# Proximity partners of the SWI/SNF subunit Swi3 in budding yeast, by TurboID labelling against a Prp45-TurboID control

Swi3 is a core scaffold subunit of SWI/SNF, an ATP-dependent chromatin-remodelling complex that regulates transcription of many yeast genes. Here Swi3 was fused to TurboID, a promiscuous biotin ligase that tags nearby proteins in living cells. Biotinylated proteins were captured on streptavidin from whole-cell extracts of Saccharomyces cerevisiae grown in rich glucose medium (YPD). They were compared with captures from cells expressing TurboID fused to Prp45, a spliceosome-associated protein, which marks proteins that are labelled regardless of the bait.

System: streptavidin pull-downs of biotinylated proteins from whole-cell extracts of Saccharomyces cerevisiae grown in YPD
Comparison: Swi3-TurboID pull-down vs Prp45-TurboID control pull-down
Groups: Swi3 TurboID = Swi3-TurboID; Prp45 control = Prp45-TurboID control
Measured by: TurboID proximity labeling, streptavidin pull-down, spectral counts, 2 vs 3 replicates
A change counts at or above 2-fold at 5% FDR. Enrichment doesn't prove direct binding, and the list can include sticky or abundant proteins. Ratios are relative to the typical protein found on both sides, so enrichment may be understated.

Of 1080 proteins tested, 4 were enriched.

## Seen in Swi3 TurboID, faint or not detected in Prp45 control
SWI/SNF complex subunit SWI3 (SWI3): 2/2 replicates; SWI/SNF chromatin-remodeling complex subunit SNF5 (SNF5): 2/2 replicates; Transcription regulatory protein SNF12 (SNF12): 2/2 replicates; Actin-related protein 7 (ARP7): 2/2 replicates.

The bait, Swi3, appears together with Snf5, Snf12 and Arp7, which are all subunits of the SWI/SNF remodelling complex, so the labelling mostly captured the bait's own complex. Arp7 also belongs to the related RSC remodeller, so its enrichment alone does not tell the two complexes apart. Most proteins were shared with the Prp45 control, which is expected because both baits sit in the nucleus and abundant proteins bind streptavidin beads nonspecifically.